# Tspyl5 (Testis-specific Y-encoded-like protein 5) in Mus musculus

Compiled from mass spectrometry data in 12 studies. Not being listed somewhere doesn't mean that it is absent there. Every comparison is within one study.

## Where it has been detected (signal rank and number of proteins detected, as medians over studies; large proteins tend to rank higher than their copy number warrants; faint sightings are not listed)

round spermatids [no. 3400 of 7000 (1 study)]
forebrain excitatory neurons [no. 2800 of 4700 (1 study)]
striatum [no. 3100 of 5100 (1 study)]
midbrain [no. 3400 of 5100 (1 study)]
primary neurons [no. 4800 of 9200 (1 study)]
cortical neurons [no. 4700 of 8600 (1 study)]
cerebral cortex [no. 4700 of 7900 (2 studies, 3300 to 6000)]
testis [no. 5200 of 8400 (1 study)]
brain [no. 5400 of 8000 (2 studies, 4600 to 6200)]

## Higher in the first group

zygotene vs leptotene spermatocytes — sorted male germ cells from mouse testis — 2-fold (n=3)

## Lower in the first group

4 weeks vs 1 week of age — brain of C57BL/6J mice — 2.5-fold (n=9)
early pachytene vs zygotene spermatocytes — sorted male germ cells from mouse testis — 2.9-fold (n=3)

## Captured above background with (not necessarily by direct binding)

anti-Menin pull-down vs control IgG pull-down — cerebral cortex of E18.5 mouse embryos — quantified only in Menin IP (n=2)